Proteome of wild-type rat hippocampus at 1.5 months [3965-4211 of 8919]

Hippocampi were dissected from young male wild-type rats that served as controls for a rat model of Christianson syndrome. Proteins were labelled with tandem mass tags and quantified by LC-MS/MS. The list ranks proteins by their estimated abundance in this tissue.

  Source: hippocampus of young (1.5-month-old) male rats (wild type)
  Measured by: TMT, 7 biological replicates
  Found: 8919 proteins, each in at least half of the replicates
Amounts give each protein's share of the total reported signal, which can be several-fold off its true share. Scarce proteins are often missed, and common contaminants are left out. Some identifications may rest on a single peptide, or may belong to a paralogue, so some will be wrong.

| rank | gene | protein id | name | abundance (ppm) |
| --- | --- | --- | --- | --- |
| 3965 | Mipep | A0A0G2K4T8 | Mitochondrial intermediate peptidase | 33 |
| 3966 | Prrc2b | D3ZZ51 | Proline-rich coiled-coil 2B | 33 |
| 3967 | Gprasp2 | D4A542 | G protein-coupled receptor associated sorting protein 2 | 33 |
| 3968 | Selenof | Q923V8 | Selenoprotein F | 33 |
| 3969 | Samhd1 | D3Z898 | Deoxynucleoside triphosphate triphosphohydrolase SAMHD1 | 33 |
| 3970 | Ubxn2b | P0C627 | UBX domain-containing protein 2B | 33 |
| 3971 | Pef1 | Q641Z8 | Peflin | 33 |
| 3972 | Zpr1 | D3ZWN1 | Zinc finger protein ZPR1 | 33 |
| 3973 | Podxl | A0A0G2K2L1 |  | 33 |
| 3974 | Insr | T2CB11 | Tyrosine-protein kinase receptor | 33 |
| 3975 | Grk3 | P26819 | G protein-coupled receptor kinase 3 | 33 |
| 3976 | Sdsl | A0A6N3IN21 | Serine dehydratase-like | 33 |
| 3977 | Ostf1 | Q6P686 | Osteoclast-stimulating factor 1 | 33 |
| 3978 | Ythdf1 | Q4V8J6 | YTH domain-containing family protein | 33 |
| 3979 | Mrpl37 | Q6AXT0 | Large ribosomal subunit protein mL37 | 33 |
| 3980 | Casp3 | P55213 | Caspase-3 | 33 |
| 3981 | Rapgef1 | F1M8L9 | CRK SH3-binding GNRP | 33 |
| 3982 | Lynx1 | D4A6F2 | Ly-6/neurotoxin-like protein 1 | 33 |
| 3983 | Aarsd1 | Q5XI97 | Alanyl-tRNA editing protein Aarsd1 | 33 |
| 3984 | Acy3 | Q5M876 | N-acyl-aromatic-L-amino acid amidohydrolase (carboxylate-forming) | 33 |
| 3985 | Adhfe1 | Q4QQW3 | Hydroxyacid-oxoacid transhydrogenase, mitochondrial | 33 |
| 3986 | Ttgn1 | P19814 | Trans-Golgi network integral membrane protein TGN38 | 32 |
| 3987 | Dad1 | P61805 | Dolichyl-diphosphooligosaccharide--protein glycosyltransferase subunit DAD1 | 32 |
| 3988 | Hebp2 | D3ZHC4 | Heme-binding protein 2 | 32 |
| 3989 | Dzip3 | D4A1V8 | RING-type E3 ubiquitin transferase | 32 |
| 3990 | Dgkd | F1M5T2 | Diacylglycerol kinase | 32 |
| 3991 | Atp6v0c | P63081 | V-type proton ATPase 16 kDa proteolipid subunit c | 32 |
| 3992 | Lyrm4 | D3ZYM7 | LYR motif containing 4 | 32 |
| 3993 | Bad | O35147 | Bcl2-associated agonist of cell death | 32 |
| 3994 | Aif1 | F1LRC2 | Allograft inflammatory factor 1 | 32 |
| 3995 | Pqbp1 | Q6PCT5 | Polyglutamine-binding protein 1 | 32 |
| 3996 | Tbl2 | A0A096MJZ2 |  | 32 |
| 3997 | Capn1 | P97571 | Calpain-1 catalytic subunit | 32 |
| 3998 | Tpp1 | Q9EQV6 | Tripeptidyl-peptidase 1 | 32 |
| 3999 | Ptgds | P22057 | Prostaglandin-H2 D-isomerase | 32 |
| 4000 | L1cam | D3ZPC4 | Neural cell adhesion molecule L1 | 32 |
| 4001 | F3 | Q66HI4 | Tissue factor | 32 |
| 4002 | Timm29 | D3ZEG8 |  | 32 |
| 4003 | Fbxl20 | A0A0H2UI14 |  | 32 |
| 4004 | Naa30 | D3ZWS6 | N-alpha-acetyltransferase 30 | 32 |
| 4005 | Ppp1r3g | M0R4A0 |  | 32 |
| 4006 | Tigar | Q566D2 | RCG30218, isoform CRA_b | 32 |
| 4007 | Zc3h14 | D4A652 | Zinc finger CCCH domain-containing protein 14 | 32 |
| 4008 | Rtn4rl2 | Q80WD1 | Reticulon-4 receptor-like 2 | 32 |
| 4009 | Odr4 | D3ZV63 | Protein odr-4 homolog | 32 |
| 4010 | Dis3 | F7EPZ4 | DIS3 homolog, exosome endoribonuclease and 3'-5' exoribonuclease | 32 |
| 4011 | Xpr1 | G3V602 | Solute carrier family 53 member 1 | 32 |
| 4012 | Itih2 | D3ZFH5 | Inter-alpha-trypsin inhibitor heavy chain 2 | 32 |
| 4013 | Ranbp9 | F1LVV3 | RAN binding protein 9 | 32 |
| 4014 | Nudcd2 | Q5M823 | NudC domain-containing protein 2 | 32 |
| 4015 | Fto | Q2A121 | Alpha-ketoglutarate-dependent dioxygenase FTO | 32 |
| 4016 | Emc4 | D4A0W1 | ER membrane protein complex subunit 4 | 32 |
| 4017 | Frmpd4 | D4A3K7 | FERM and PDZ domain containing 4 | 32 |
| 4018 | Evi5 | D3ZJN9 | Ecotropic viral integration site 5 | 32 |
| 4019 | Anapc5 | A0A0H2UH97 | Anaphase-promoting complex subunit 5 | 32 |
| 4020 | Pomgnt2 | Q5NDF0 | Protein O-linked-mannose beta-1,4-N-acetylglucosaminyltransferase 2 | 32 |
| 4021 | Clvs2 | A6JUQ6 | Clavesin-2 | 32 |
| 4022 | Syvn1 | F7FG68 | RING-type E3 ubiquitin transferase | 32 |
| 4023 | Myo1e | Q63356 | Unconventional myosin-Ie | 32 |
| 4024 | Rab31 | Q6GQP4 | Ras-related protein Rab-31 | 32 |
| 4025 | Cntnap4 | F1M3J7 | Contactin associated protein family member 4 | 32 |
| 4026 | Mrps15 | Q5XI37 | Small ribosomal subunit protein uS15m | 32 |
| 4027 | Cpq | Q6IRK9 | Carboxypeptidase Q | 31 |
| 4028 | Mrps7 | Q5I0K8 | Small ribosomal subunit protein uS7m | 31 |
| 4029 | Gosr2 | O35165 | Golgi SNAP receptor complex member 2 | 31 |
| 4030 | Sympk | F1LSH0 | Symplekin | 31 |
| 4031 | Trhde | Q10836 | Thyrotropin-releasing hormone-degrading ectoenzyme | 31 |
| 4032 | Dennd4b | F1LTT7 | DENN domain containing 4B | 31 |
| 4033 | Lrrc8d | A0A0H2UHA3 | Volume-regulated anion channel subunit LRRC8D | 31 |
| 4034 | Kcnq3 | O88944 | Potassium voltage-gated channel subfamily KQT member 3 | 31 |
| 4035 | Ctbp2 | Q9EQH5 | C-terminal-binding protein 2 | 31 |
| 4036 | Dcp1a | D4AE80 | 5'-(N(7)-methylguanosine 5'-triphospho)-[mRNA] hydrolase | 31 |
| 4037 | Ccdc141 | D3ZEY0 | Coiled-coil domain-containing protein 141 | 31 |
| 4038 | Ddx3y | A0A0G2K9N3 | RNA helicase | 31 |
| 4039 | Bmerb1 | Q5FVJ5 | bMERB domain-containing protein 1 | 31 |
| 4040 | Amot | D4A9Q2 |  | 31 |
| 4041 | Pcbp4 | D3ZCS3 |  | 31 |
| 4042 | Slc17a6 | Q9JI12 | Vesicular glutamate transporter 2 | 31 |
| 4043 | Aup1 | A1L134 | Lipid droplet-regulating VLDL assembly factor AUP1 | 31 |
| 4044 | Mb21d2 | D4ACS3 | Nucleotidyltransferase MB21D2 | 31 |
| 4045 | Ssh2 | F1M4Q5 | protein-serine/threonine phosphatase | 31 |
| 4046 | Fam110b | Q5BJX5 | Protein FAM110B | 31 |
| 4047 | Ift140 | F1LY69 | Intraflagellar transport protein 140 homolog | 31 |
| 4048 | Rig1 | D4ADT5 | RNA helicase | 31 |
| 4049 | Ddx19b | A0A0G2JZQ1 |  | 31 |
| 4050 | Pcsk1 | P28840 | Neuroendocrine convertase 1 | 31 |
| 4051 | Aftph | D3ZQQ1 | Aftiphilin | 31 |
| 4052 | Lgi2 | F7ESR8 |  | 31 |
| 4053 | Nptx2 | F1LR84 | Neuronal pentraxin 2 | 31 |
| 4054 | Prpf4 | D4A7J8 | U4/U6 small nuclear ribonucleoprotein Prp4 | 31 |
| 4055 | Sh3pxd2a | A0A0G2JX92 |  | 31 |
| 4056 | Pcna | P04961 | Proliferating cell nuclear antigen | 31 |
| 4057 | Akt1s1 | D3ZH75 | AKT1 substrate 1 | 31 |
| 4058 | Gls2 | P28492 | Glutaminase liver isoform, mitochondrial | 31 |
| 4059 | Sytl5 | G3V6F7 | Synaptotagmin-like protein 5 | 31 |
| 4060 | Strada | Q7TNZ6 | STE20-related kinase adapter protein alpha | 31 |
| 4061 | Eif4e2 | F1M470 |  | 31 |
| 4062 | Stmn2 | P21818 | Stathmin-2 | 31 |
| 4063 | Ptpn6 | P81718 | Tyrosine-protein phosphatase non-receptor type 6 | 31 |
| 4064 | Shd | B0BN15 |  | 31 |
| 4065 | Ppil3 | Q812D3 | Peptidyl-prolyl cis-trans isomerase-like 3 | 31 |
| 4066 | Sf3a2 | Q6AXT8 | Splicing factor 3A subunit 2 | 31 |
| 4067 | R3hdm2 | G3V9G7 | R3H domain containing 2 | 31 |
| 4068 | Sar1b | Q5HZY2 | Small COPII coat GTPase SAR1B | 31 |
| 4069 | Tbc1d5 | F1M9Q1 | TBC1 domain family member 5 | 31 |
| 4070 | Snrnp40 | D4A944 | U5 small nuclear ribonucleoprotein 40 kDa protein | 31 |
| 4071 | Kcmf1 | F1LRJ0 |  | 31 |
| 4072 | Nubpl | D3ZFQ3 | Iron-sulfur cluster transfer protein NUBPL | 31 |
| 4073 | Rab3ip | A0A0G2K1B4 | RAB3A interacting protein | 31 |
| 4074 | L3hypdh | D3ZV91 |  | 31 |
| 4075 | Asphd2 | Q5HZW3 | Aspartate beta-hydroxylase domain-containing protein 2 | 31 |
| 4076 | Msmo1 | O35532 | Methylsterol monooxygenase 1 | 31 |
| 4077 | Spcs3 | Q568Z4 | Signal peptidase complex subunit 3 | 31 |
| 4078 | Stambpl1 | B0BMZ5 | AMSH-like protease | 31 |
| 4079 | Trmt10c | Q5U2R4 | tRNA methyltransferase 10 homolog C | 31 |
| 4080 | Fermt3 | B2GVB9 | FERM domain containing kindlin 3 | 31 |
| 4081 | Zswim8 | A0A0G2K9R0 | Zinc finger, SWIM-type containing 8 | 31 |
| 4082 | Vps37b | D3ZU64 | VPS37B subunit of ESCRT-I | 31 |
| 4083 | Itpk1 | D3ZQM7 | Inositol-tetrakisphosphate 1-kinase | 31 |
| 4084 | Gprasp1 | Q920R4 | G-protein coupled receptor-associated sorting protein 1 | 31 |
| 4085 | Jak1 | G3V9W2 | Tyrosine-protein kinase | 31 |
| 4086 | Commd6 | D4A8E7 | COMM domain-containing protein 6 | 31 |
| 4087 | Ip6k1 | Q9ESM0 | Inositol hexakisphosphate kinase 1 | 31 |
| 4088 | Prkn | Q9JK66 | E3 ubiquitin-protein ligase parkin | 31 |
| 4089 | Ppp4c | G3V8M5 | Serine/threonine-protein phosphatase | 31 |
| 4090 | Snrpb2 | B5DEQ4 | Small nuclear ribonucleoprotein polypeptide B2 | 31 |
| 4091 | Serac1 | D4ACP8 | Protein SERAC1 | 31 |
| 4092 | Chrm1 | P08482 | Muscarinic acetylcholine receptor M1 | 30 |
| 4093 | Sec14l1 | D3ZKG3 | SEC14-like lipid binding 1 | 30 |
| 4094 | Fgfr1op2 | Q6TA25 | FGFR1 oncogene partner 2 homolog | 30 |
| 4095 | Npl | Q66H59 | N-acetylneuraminate lyase | 30 |
| 4096 | Gabarapl1 | Q0VGK0 | Gamma-aminobutyric acid receptor-associated protein-like 1 | 30 |
| 4097 | Stam2 | Q5XHY7 | Signal transducing adapter molecule 2 | 30 |
| 4098 | Mbd3 | F7EY92 | Methyl-CpG binding domain protein 3 | 30 |
| 4099 | Sh2d5 | D3ZWT6 |  | 30 |
| 4100 | Fn3k | D3ZZU8 | protein-ribulosamine 3-kinase | 30 |
| 4101 | Ubac2 | F1LQF5 | Ubiquitin-associated domain-containing protein 2 | 30 |
| 4102 | Ccdc43 | Q5BK07 | Coiled-coil domain-containing protein 43 | 30 |
| 4103 | Brd4 | A0A0G2JYV0 | Bromodomain containing 4 | 30 |
| 4104 | Xrn1 | D4ABN8 | 5'-3' exoribonuclease 1 | 30 |
| 4105 | Cd2bp2 | B4F786 | CD2 antigen cytoplasmic tail-binding protein 2 | 30 |
| 4106 | Stk11 | D4AE59 | Serine/threonine-protein kinase STK11 | 30 |
| 4107 | Maged1 | Q9ES73 | Melanoma-associated antigen D1 | 30 |
| 4108 | Kif13b | A0A0G2K8Z9 | Kinesin family member 13B | 30 |
| 4109 | Fcsk | A0A0G2JVI4 | Fucose kinase | 30 |
| 4110 | Gng10 | Q3KRE3 | Guanine nucleotide-binding protein subunit gamma | 30 |
| 4111 | Ptpmt1 | P0C089 | Phosphatidylglycerophosphatase and protein-tyrosine phosphatase 1 | 30 |
| 4112 | Scaf8 | F1LPT8 | SR-related CTD-associated factor 8 | 30 |
| 4113 | Hsd17b8 | A0A0G2K6P1 | (3R)-3-hydroxyacyl-CoA dehydrogenase | 30 |
| 4114 | Map3k21 | D4A454 | Mitogen-activated protein kinase kinase kinase | 30 |
| 4115 | Pcdhac2 | Q767H7 | Cadherin-related neuronal receptor c2 | 30 |
| 4116 | Htatip2 | A0A0G2QC15 | Protein HTATIP2 | 30 |
| 4117 | Tapt1 | D4A533 |  | 30 |
| 4118 | Fars2 | Q6AYQ3 | Phenylalanine--tRNA ligase, mitochondrial | 30 |
| 4119 | Rasgrp2 | R9PXW6 | RAS guanyl releasing protein 2 | 30 |
| 4120 | Rps27l | P24051 | Small ribosomal subunit protein eS27-like | 30 |
| 4121 | Plek2 | D4ACD5 | Pleckstrin-2 | 30 |
| 4122 | Gba2 | D4A6U0 | Non-lysosomal glucosylceramidase | 30 |
| 4123 | Phospho1 | G3V6P4 | Phosphoethanolamine/phosphocholine phosphatase 1 | 30 |
| 4124 | Rem2 | Q9WTY2 | GTP-binding protein REM 2 | 30 |
| 4125 | Rad50 | Q9JIL8 | DNA repair protein RAD50 | 30 |
| 4126 | Septin10 | A0A0H2UI27 | Septin | 30 |
| 4127 | Dock11 | A0A0G2JV16 | Dedicator of cytokinesis 11 | 30 |
| 4128 | Ccdc127 | Q6PEB9 | Coiled-coil domain-containing protein 127 | 30 |
| 4129 | Bola1 | Q06C60 | BolA-like protein 1 | 30 |
| 4130 | Prpf4b | A0A0G2K249 | Serine/threonine-protein kinase PRP4 homolog | 30 |
| 4131 | Cacng2 | Q71RJ2 | Voltage-dependent calcium channel gamma-2 subunit | 30 |
| 4132 | Hivep2 | Q00900 | Human immunodeficiency virus type I enhancer-binding protein 2 homolog | 30 |
| 4133 | Araf | P14056 | Serine/threonine-protein kinase A-Raf | 30 |
| 4134 | Psmf1 | Q5XIU5 | Proteasome inhibitor PI31 subunit | 30 |
| 4135 | Abhd17b | Q6AY17 | Alpha/beta hydrolase domain-containing protein 17B | 30 |
| 4136 | P4ha1 | P54001 | Prolyl 4-hydroxylase subunit alpha-1 | 30 |
| 4137 | Brd1 | D3ZUW8 | Bromodomain containing 1 | 30 |
| 4138 | C9orf72 | Q66HC3 | Guanine nucleotide exchange factor C9orf72 homolog | 30 |
| 4139 | Cemip2 | A0A0G2JZA7 | hyaluronoglucosaminidase | 30 |
| 4140 | Gatad2b | Q4V8E1 | GATA zinc finger domain containing 2B | 30 |
| 4141 | Golm2 | D3ZW58 | Protein GOLM2 | 30 |
| 4142 | Tp53bp2 | F1M5H6 | Tumor protein p53 binding protein, 2 | 30 |
| 4143 | Qrsl1 | Q5FWT5 | Glutamyl-tRNA(Gln) amidotransferase subunit A, mitochondrial | 30 |
| 4144 | Calm2 | D4ABV5 |  | 30 |
| 4145 | Xpnpep3 | G3V9W4 | Xaa-Pro aminopeptidase | 30 |
| 4146 | Kmt2d | A0A0G2JVD6 | Histone-lysine N-methyltransferase 2D | 30 |
| 4147 | Arhgap25 | D3ZGL1 | Rho GTPase activating protein 25 | 30 |
| 4148 | Ranbp10 | D3Z7Z5 | RAN binding protein 10 | 30 |
| 4149 | Ppox | D3ZVN7 | Amine oxidase | 30 |
| 4150 | Mrps25 | Q4QR80 | Small ribosomal subunit protein mS25 | 29 |
| 4151 | Lima1 | F1LR10 | LIM domain and actin-binding protein 1 | 29 |
| 4152 | Igsf1 | Q925N6 | Immunoglobulin superfamily member 1 | 29 |
| 4153 | Clip3 | D4A507 | CAP-GLY domain containing linker protein 3 | 29 |
| 4154 | Pkib | Q8R4R3 | cAMP-dependent protein kinase inhibitor beta | 29 |
| 4155 | Tob2 | Q5U4F2 |  | 29 |
| 4156 | Tmem63c | D3ZNF5 | Osmosensitive cation channel TMEM63C | 29 |
| 4157 | Tsc22d3 | Q9EQZ1 | TSC22 domain family protein 3 | 29 |
| 4158 | Pofut2 | D3ZUN5 | GDP-fucose protein O-fucosyltransferase 2 | 29 |
| 4159 | Kazn | Q5FWS6 | Kazrin | 29 |
| 4160 | Cep131 | D4AEL8 | Centrosomal protein 131 | 29 |
| 4161 | Slc9a7 | D3ZCI2 | Sodium/hydrogen exchanger | 29 |
| 4162 | Pigk | Q5XIP2 |  | 29 |
| 4163 | Arpp21 | D3ZQR3 | cAMP regulated phosphoprotein 21 | 29 |
| 4164 | Plppr3 | B3DM92 | Phospholipid phosphatase-related protein type 3 | 29 |
| 4165 | Nf2 | Q63648 | Merlin | 29 |
| 4166 | Inpp5d | F1M981 | phosphatidylinositol-3,4,5-trisphosphate 5-phosphatase | 29 |
| 4167 | Ctif | A0A0G2JZZ3 | Cap binding complex dependent translation initiation factor | 29 |
| 4168 | Mrpl9 | Q641X9 | Large ribosomal subunit protein bL9m | 29 |
| 4169 | Map3k4 | D3ZGU6 | Mitogen-activated protein kinase kinase kinase 4 | 29 |
| 4170 | Sphk2 | Q6AYB2 |  | 29 |
| 4171 | Rcan1 | Q6IN33 | Calcipressin-1 | 29 |
| 4172 | Abca3 | A0A0G2K1Q8 | Phospholipid-transporting ATPase ABCA3 | 29 |
| 4173 | Isca1 | Q80W96 | Iron-sulfur cluster assembly 1 homolog, mitochondrial | 29 |
| 4174 | Dop1b | A0A0G2JXD9 | DOP1 leucine zipper like protein B | 29 |
| 4175 | Clcn2 | P35525 | Chloride channel protein 2 | 29 |
| 4176 | Nup35 | Q68FY1 | Nucleoporin NUP35 | 29 |
| 4177 | RGD1560402 | M0R6Y8 |  | 29 |
| 4178 | Bace1 | P56819 | Beta-secretase 1 | 29 |
| 4179 | Bola3 | D3ZT98 | BolA-like protein 3 | 29 |
| 4180 | Uckl1 | D3ZYQ8 | Uridine-cytidine kinase | 29 |
| 4181 | Fam81a | D4A7T8 | Protein FAM81A | 29 |
| 4182 | Tpm2 | P58775 | Tropomyosin beta chain | 29 |
| 4183 | Rit2 | Q5BJQ5 | GTP-binding protein Rit2 | 29 |
| 4184 | Ighmbp2 | F1LQE6 | Immunoglobulin mu DNA binding protein 2 | 29 |
| 4185 | Cmtr1 | Q5U2Z5 | Cap-specific mRNA (nucleoside-2'-O-)-methyltransferase 1 | 29 |
| 4186 | Hrg | A0A0G2K3G0 | Histidine-rich glycoprotein | 29 |
| 4187 | Cdh8 | O54800 | Cadherin-8 | 29 |
| 4188 | Pmm1 | Q5RK25 |  | 29 |
| 4189 | Rp2 | D3ZTJ0 | Protein XRP2 | 29 |
| 4190 | Cck | P01355 | Cholecystokinin | 29 |
| 4191 | Pdcd4 | Q9JID1 | Programmed cell death protein 4 | 28 |
| 4192 | Ablim2 | A0A0H2UHF9 | Actin binding LIM protein family, member 2 | 28 |
| 4193 | Polr2h | G3V678 | DNA-directed RNA polymerases I, II, and III subunit RPABC3 | 28 |
| 4194 | Rnf40 | Q8CJB9 | E3 ubiquitin-protein ligase BRE1B | 28 |
| 4195 | Vmp1 | Q91ZQ0 | Vacuole membrane protein 1 | 28 |
| 4196 | Dusp15 | M0RD87 | Dual specificity protein phosphatase 15 | 28 |
| 4197 | Bicd2 | Q496Z1 | Bicaudal D homolog 2 (Drosophila) | 28 |
| 4198 | Hypk | F1M8A5 |  | 28 |
| 4199 | Mrpl45 | D4A104 | Large ribosomal subunit protein mL45 | 28 |
| 4200 | Clstn2 | Q8VDA1 | Calsyntenin-2 | 28 |
| 4201 | Slc14a1 | M0R8C6 | Urea transporter | 28 |
| 4202 | Cd34 | B1PLB1 | CD34 antigen isoform 2 | 28 |
| 4203 | Ppp4r4 | A0A0G2JV26 | Protein phosphatase 4, regulatory subunit 4 | 28 |
| 4204 | Rab3d | Q63942 | GTP-binding protein Rab-3D | 28 |
| 4205 | Phactr3 | Q6RFY2 | Phosphatase and actin regulator 3 | 28 |
| 4206 | Mrpl58 | D3ZDP2 | Mitochondrial ribosomal protein L58 | 28 |
| 4207 | Kcna2 | P63142 | Potassium voltage-gated channel subfamily A member 2 | 28 |
| 4208 | Slco1c1 | G3V795 | Solute carrier organic anion transporter family member | 28 |
| 4209 | Tmcc3 | D3ZLE2 | Transmembrane and coiled-coil domain family 3 | 28 |
| 4210 | Vps26c | E9PU42 | Vacuolar protein sorting-associated protein 26C | 28 |
| 4211 | Hacl1 | Q8CHM7 | 2-hydroxyacyl-CoA lyase 1 | 28 |